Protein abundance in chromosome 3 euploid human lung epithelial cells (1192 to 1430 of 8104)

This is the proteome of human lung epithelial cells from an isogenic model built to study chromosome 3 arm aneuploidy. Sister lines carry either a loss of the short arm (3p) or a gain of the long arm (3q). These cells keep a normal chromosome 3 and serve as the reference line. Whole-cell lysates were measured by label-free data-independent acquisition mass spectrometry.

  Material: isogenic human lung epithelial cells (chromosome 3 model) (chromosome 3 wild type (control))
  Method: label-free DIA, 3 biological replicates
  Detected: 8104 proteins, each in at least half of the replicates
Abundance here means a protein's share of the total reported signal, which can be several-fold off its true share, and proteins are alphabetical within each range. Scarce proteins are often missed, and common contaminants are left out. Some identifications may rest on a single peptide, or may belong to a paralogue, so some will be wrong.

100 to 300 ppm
  ABCF1 ATP-binding cassette sub-family F member 1 [Q8NE71]
  ACOT9 Acyl-coenzyme A thioesterase 9, mitochondrial [Q9Y305]
  ACSS2 Acetyl-coenzyme A synthetase, cytoplasmic [Q9NR19]
  ADAM9 Disintegrin and metalloproteinase domain-containing protein 9 [Q13443]
  ADH5 Alcohol dehydrogenase class-3 [P11766]
  AIFM1 Apoptosis-inducing factor 1, mitochondrial [O95831]
  AKR1A1 Aldo-keto reductase family 1 member A1 [P14550]
  ALDH18A1 Delta-1-pyrroline-5-carboxylate synthase [P54886]
  ALDH1B1 Aldehyde dehydrogenase X, mitochondrial [P30837]
  APMAP Adipocyte plasma membrane-associated protein [Q9HDC9]
  APOO MICOS complex subunit MIC26 [Q9BUR5]
  ARF6 ADP-ribosylation factor 6 [P62330]
  ATG3 Ubiquitin-like-conjugating enzyme ATG3 [Q9NT62]
  ATP5F1D ATP synthase F(1) complex subunit delta, mitochondrial [P30049]
  ATP5MK ATP synthase F(0) complex subunit k, mitochondrial [Q96IX5]
  ATP5PF ATP synthase peripheral stalk subunit F6, mitochondrial [P18859]
  ATP6V0D1 V-type proton ATPase subunit d 1 [P61421]
  ATP6V1E1 V-type proton ATPase subunit E 1 [P36543]
  ATP6V1G1 V-type proton ATPase subunit G 1 [O75348]
  ATXN10 Ataxin-10 [Q9UBB4]
  ATXN2L Ataxin-2-like protein [Q8WWM7]
  BAG3 BAG family molecular chaperone regulator 3 [O95817]
  BAZ1B Tyrosine-protein kinase BAZ1B [Q9UIG0]
  BLMH Bleomycin hydrolase [Q13867]
  BLVRB Flavin reductase (NADPH) [P30043]
  BRD4 Bromodomain-containing protein 4 [O60885]
  BRIX1 Ribosome biogenesis protein BRX1 homolog [Q8TDN6]
  BTF3 Transcription factor BTF3 [P20290]
  BZW2 eIF5-mimic protein 1 [Q9Y6E2]
  CARHSP1 Calcium-regulated heat-stable protein 1 [Q9Y2V2]
  CCDC124 Coiled-coil domain-containing protein 124 [Q96CT7]
  CD44 CD44 antigen [P16070]
  CD81 CD81 antigen [P60033]
  CD9 CD9 antigen [P21926]
  CDK11B Cyclin-dependent kinase 11B [P21127]
  CDK2 Cyclin-dependent kinase 2 [P24941]
  CDK4 Cyclin-dependent kinase 4 [P11802]
  CEP97 Centrosomal protein of 97 kDa [Q8IW35]
  CHCHD2 Coiled-coil-helix-coiled-coil-helix domain-containing protein 2 [Q9Y6H1]
  CHRAC1 Chromatin accessibility complex protein 1 [Q9NRG0]
  CLIC4 Chloride intracellular channel protein 4 [Q9Y696]
  CNN2 Calponin-2 [Q99439]
  CNOT1 CCR4-NOT transcription complex subunit 1 [A5YKK6]
  CNPY2 Protein canopy homolog 2 [Q9Y2B0]
  COMT Catechol O-methyltransferase [P21964]
  CPNE8 Copine-8 [Q86YQ8]
  CPSF6 Cleavage and polyadenylation specificity factor subunit 6 [Q16630]
  CRKL Crk-like protein [P46109]
  CRYBG1 Beta/gamma crystallin domain-containing protein 1 [Q9Y4K1]
  CSNK2A1 Casein kinase II subunit alpha [P68400]
  CTBP1 C-terminal-binding protein 1 [Q13363]
  CYB5B Cytochrome b5 type B [O43169]
  CYFIP1 Cytoplasmic FMR1-interacting protein 1 [Q7L576]
  DAP3 Small ribosomal subunit protein mS29 [P51398]
  DBN1 Drebrin [Q16643]
  DDX46 Probable ATP-dependent RNA helicase DDX46 [Q7L014]
  DDX47 Probable ATP-dependent RNA helicase DDX47 [Q9H0S4]
  DIABLO Diablo IAP-binding mitochondrial protein [Q9NR28]
  DNAJC8 DnaJ homolog subfamily C member 8 [O75937]
  DNPEP Aspartyl aminopeptidase [Q9ULA0]
  DRG1 Developmentally-regulated GTP-binding protein 1 [Q9Y295]
  DST Dystonin [Q03001]
  EBNA1BP2 Probable rRNA-processing protein EBP2 [Q99848]
  EDF1 Endothelial differentiation-related factor 1 [O60869]
  EHD1 EH domain-containing protein 1 [Q9H4M9]
  EIF2A Eukaryotic translation initiation factor 2A [Q9BY44]
  EIF4E Eukaryotic translation initiation factor 4E [P06730]
  EIF5 Eukaryotic translation initiation factor 5 [P55010]
  EMC6 ER membrane protein complex subunit 6 [Q9BV81]
  EPCAM Epithelial cell adhesion molecule [P16422]
  EPHX1 Epoxide hydrolase 1 [P07099]
  ERGIC1 Endoplasmic reticulum-Golgi intermediate compartment protein 1 [Q969X5]
  ERP44 Endoplasmic reticulum resident protein 44 [Q9BS26]
  EXOSC8 Exosome complex component RRP43 [Q96B26]
  F11R Junctional adhesion molecule A [Q9Y624]
  FAH Fumarylacetoacetase [P16930]
  FBRSL1 Fibrosin-1-like protein [Q9HCM7]
  FERMT1 Fermitin family homolog 1 [Q9BQL6]
  FIS1 Mitochondrial fission 1 protein [Q9Y3D6]
  FKBP10 Peptidyl-prolyl cis-trans isomerase FKBP10 [Q96AY3]
  FLNC Filamin-C [Q14315]
  FXR2 RNA-binding protein FXR2 [P51116]
  GAPVD1 GTPase-activating protein and VPS9 domain-containing protein 1 [Q14C86]
  GAR1 H/ACA ribonucleoprotein complex subunit 1 [Q9NY12]
  GCN1 Stalled ribosome sensor GCN1 [Q92616]
  GGCT Gamma-glutamylcyclotransferase [O75223]
  GM2A Ganglioside GM2 activator [P17900]
  GNPNAT1 Glucosamine 6-phosphate N-acetyltransferase [Q96EK6]
  GPX4 Phospholipid hydroperoxide glutathione peroxidase GPX4 [P36969]
  GRWD1 Glutamate-rich WD repeat-containing protein 1 [Q9BQ67]
  GTPBP4 GTP-binding protein 4 [Q9BZE4]
  H3C1 Histone H3.1 [P68431]
  HACD3 Very-long-chain (3R)-3-hydroxyacyl-CoA dehydratase 3 [Q9P035]
  HDAC2 Histone deacetylase 2 [Q92769]
  HEBP2 Heme-binding protein 2 [Q9Y5Z4]
  HERC2 E3 ubiquitin-protein ligase HERC2 [O95714]
  HERC4 Probable E3 ubiquitin-protein ligase HERC4 [Q5GLZ8]
  HINT2 Adenosine 5'-monophosphoramidase HINT2 [Q9BX68]
  HLA-A HLA class I histocompatibility antigen, A alpha chain [P04439]
  HMGB2 High mobility group protein B2 [P26583]
  HMGB3 High mobility group protein B3 [O15347]
  HSPA4L Heat shock 70 kDa protein 4L [O95757]
  IDH3B Isocitrate dehydrogenase [NAD] subunit beta, mitochondrial [O43837]
  IDI1 Isopentenyl-diphosphate Delta-isomerase 1 [Q13907]
  IFI16 Gamma-interferon-inducible protein 16 [Q16666]
  IMPA1 Inositol monophosphatase 1 [P29218]
  ISOC1 Isochorismatase domain-containing protein 1 [Q96CN7]
  ITGA3 Integrin alpha-3 [P26006]
  KATNA1 Katanin p60 ATPase-containing subunit A1 [O75449]
  KCTD12 BTB/POZ domain-containing protein KCTD12 [Q96CX2]
  KDM1A Lysine-specific histone demethylase 1A [O60341]
  KPNA3 Importin subunit alpha-4 [O00505]
  LANCL1 Glutathione S-transferase LANCL1 [O43813]
  LRRC47 Leucine-rich repeat-containing protein 47 [Q8N1G4]
  LSM8 U6 snRNA-associated Sm-like protein LSm8 [O95777]
  LUC7L2 Putative RNA-binding protein Luc7-like 2 [Q9Y383]
  LYRM7 Complex III assembly factor LYRM7 [Q5U5X0]
  MAP2K1 Dual specificity mitogen-activated protein kinase kinase 1 [Q02750]
  MBNL1 Muscleblind-like protein 1 [Q9NR56]
  MCAM Cell surface glycoprotein MUC18 [P43121]
  MCMBP Mini-chromosome maintenance complex-binding protein [Q9BTE3]
  MCTS1 Malignant T-cell-amplified sequence 1 [Q9ULC4]
  MOB1B MOB kinase activator 1B [Q7L9L4]
  MRPL20 Large ribosomal subunit protein bL20m [Q9BYC9]
  MRPL38 Large ribosomal subunit protein mL38 [Q96DV4]
  MRPS22 Small ribosomal subunit protein mS22 [P82650]
  MRPS23 Small ribosomal subunit protein mS23 [Q9Y3D9]
  MRPS7 Small ribosomal subunit protein uS7m [Q9Y2R9]
  MRTO4 mRNA turnover protein 4 homolog [Q9UKD2]
  MTPN Myotrophin [P58546]
  MTREX Exosome RNA helicase MTR4 [P42285]
  MYG1 MYG1 exonuclease [Q9HB07]
  MYO1C Unconventional myosin-Ic [O00159]
  NAA15 N-alpha-acetyltransferase 15, NatA auxiliary subunit [Q9BXJ9]
  NAPA Alpha-soluble NSF attachment protein [P54920]
  NAPG Gamma-soluble NSF attachment protein [Q99747]
  NDUFA5 NADH dehydrogenase [ubiquinone] 1 alpha subcomplex subunit 5 [Q16718]
  NDUFAB1 Acyl carrier protein, mitochondrial [O14561]
  NDUFV2 NADH dehydrogenase [ubiquinone] flavoprotein 2, mitochondrial [P19404]
  NHP2 H/ACA ribonucleoprotein complex subunit 2 [Q9NX24]
  NIFK MKI67 FHA domain-interacting nucleolar phosphoprotein [Q9BYG3]
  NME2P1 Putative nucleoside diphosphate kinase [O60361]
  NMT1 Glycylpeptide N-tetradecanoyltransferase 1 [P30419]
  NNMT Nicotinamide N-methyltransferase [P40261]
  NRDC Nardilysin [O43847]
  NSF Vesicle-fusing ATPase [P46459]
  NT5DC1 5'-nucleotidase domain-containing protein 1 [Q5TFE4]
  NUDT5 ADP-sugar pyrophosphatase [Q9UKK9]
  NUMA1 Nuclear mitotic apparatus protein 1 [Q14980]
  NUP153 Nuclear pore complex protein Nup153 [P49790]
  NUP50 Nuclear pore complex protein Nup50 [Q9UKX7]
  NUP88 Nuclear pore complex protein Nup88 [Q99567]
  PAK1IP1 p21-activated protein kinase-interacting protein 1 [Q9NWT1]
  PBDC1 Protein PBDC1 [Q9BVG4]
  PEF1 Peflin [Q9UBV8]
  PEPD Xaa-Pro dipeptidase [P12955]
  PFDN4 Prefoldin subunit 4 [Q9NQP4]
  PFDN5 Prefoldin subunit 5 [Q99471]
  PITPNB Phosphatidylinositol transfer protein beta isoform [P48739]
  PLPBP Pyridoxal phosphate homeostasis protein [O94903]
  PMPCA Mitochondrial-processing peptidase subunit alpha [Q10713]
  PMPCB Mitochondrial-processing peptidase subunit beta [O75439]
  PNN Pinin [Q9H307]
  PPIH Peptidyl-prolyl cis-trans isomerase H [O43447]
  PPIL1 Peptidyl-prolyl cis-trans isomerase-like 1 [Q9Y3C6]
  PPP1CB Serine/threonine-protein phosphatase PP1-beta catalytic subunit [P62140]
  PPP2CA Serine/threonine-protein phosphatase 2A catalytic subunit alpha isoform [P67775]
  PPP3CA Protein phosphatase 3 catalytic subunit alpha [Q08209]
  PPP5C Serine/threonine-protein phosphatase 5 [P53041]
  PQBP1 Polyglutamine-binding protein 1 [O60828]
  PROCR Endothelial protein C receptor [Q9UNN8]
  PSMA2 Proteasome subunit alpha type-2 [P25787]
  PSMD7 26S proteasome non-ATPase regulatory subunit 7 [P51665]
  PTBP3 Polypyrimidine tract-binding protein 3 [O95758]
  PTPN1 Tyrosine-protein phosphatase non-receptor type 1 [P18031]
  PTTG1IP Pituitary tumor-transforming gene 1 protein-interacting protein [P53801]
  PWP2 Periodic tryptophan protein 2 homolog [Q15269]
  RAB14 Ras-related protein Rab-14 [P61106]
  RAP1BL Ras-related protein Rap-1b-like protein [A6NIZ1]
  RBM4B RNA-binding protein 4B [Q9BQ04]
  RBX1 E3 ubiquitin-protein ligase RBX1 [P62877]
  RFC2 Replication factor C subunit 2 [P35250]
  RFC5 Replication factor C subunit 5 [P40937]
  RPL36AL Ribosomal protein eL42-like [Q969Q0]
  RPL7L1 Ribosomal protein uL30-like [Q6DKI1]
  RRBP1 Ribosome-binding protein 1 [Q9P2E9]
  S100A13 Protein S100-A13 [Q99584]
  SBDS Ribosome maturation protein SBDS [Q9Y3A5]
  SBNO1 Protein strawberry notch homolog 1 [A3KN83]
  SEC11A Signal peptidase complex catalytic subunit SEC11A [P67812]
  SEC24C Protein transport protein Sec24C [P53992]
  SEC31A Protein transport protein Sec31A [O94979]
  SERPINB1 Leukocyte elastase inhibitor [P30740]
  SF3B6 Splicing factor 3B subunit 6 [Q9Y3B4]
  SLC16A3 Monocarboxylate transporter 4 [O15427]
  SLC25A1 Tricarboxylate transport protein, mitochondrial [P53007]
  SMARCA1 SWI/SNF-related matrix-associated actin-dependent regulator of chromatin subfamily A member 1 [P28370]
  SMS Spermine synthase [P52788]
  SMU1 WD40 repeat-containing protein SMU1 [Q2TAY7]
  SNX1 Sorting nexin-1 [Q13596]
  SNX2 Sorting nexin-2 [O60749]
  SPAG9 C-Jun-amino-terminal kinase-interacting protein 4 [O60271]
  SPCS2 Signal peptidase complex subunit 2 [Q15005]
  SPIN1 Spindlin-1 [Q9Y657]
  SRP19 Signal recognition particle 19 kDa protein [P09132]
  SRSF4 Serine/arginine-rich splicing factor 4 [Q08170]
  STARD9 StAR-related lipid transfer protein 9 [Q9P2P6]
  STT3A Dolichyl-diphosphooligosaccharide--protein glycosyltransferase subunit STT3A [P46977]
  SUGT1 Protein SGT1 homolog [Q9Y2Z0]
  SUMO1 Small ubiquitin-related modifier 1 [P63165]
  TES Testin [Q9UGI8]
  THOP1 Thimet oligopeptidase [P52888]
  TIMM44 Mitochondrial import inner membrane translocase subunit TIM44 [O43615]
  TMED10 Transmembrane emp24 domain-containing protein 10 [P49755]
  TMEM109 Voltage-gated monoatomic cation channel TMEM109 [Q9BVC6]
  TMEM33 Transmembrane protein 33 [P57088]
  TMEM43 Transmembrane protein 43 [Q9BTV4]
  TOMM6 Mitochondrial import receptor subunit TOM6 homolog [Q96B49]
  TPD52 Tumor protein D52 [P55327]
  TPP1 Tripeptidyl-peptidase 1 [O14773]
  TRIM25 E3 ubiquitin/ISG15 ligase TRIM25 [Q14258]
  TRIM56 E3 ubiquitin-protein ligase TRIM56 [Q9BRZ2]
  TUBA1C Tubulin alpha-1C chain [Q9BQE3]
  TUBG1 Tubulin gamma-1 chain [P23258]
  TWF1 Twinfilin-1 [Q12792]
  TXNL1 Thioredoxin-like protein 1 [O43396]
  U2SURP U2 snRNP-associated SURP motif-containing protein [O15042]
  UBAP2L Ubiquitin-associated protein 2-like [Q14157]
  UBE2C Ubiquitin-conjugating enzyme E2 C [O00762]
  UFM1 Ubiquitin-fold modifier 1 [P61960]
  UGGT1 UDP-glucose:glycoprotein glucosyltransferase 1 [Q9NYU2]
  UQCR10 Cytochrome b-c1 complex subunit 9 [Q9UDW1]
  UQCRQ Cytochrome b-c1 complex subunit 8 [O14949]
  USP39 Ubiquitin carboxyl-terminal hydrolase 39 [Q53GS9]
  VASP Vasodilator-stimulated phosphoprotein [P50552]
  VBP1 Prefoldin subunit 3 [P61758]
  VPS4B Vacuolar protein sorting-associated protein 4B [O75351]
  WDR75 WD repeat-containing protein 75 [Q8IWA0]
  XPOT Exportin-T [O43592]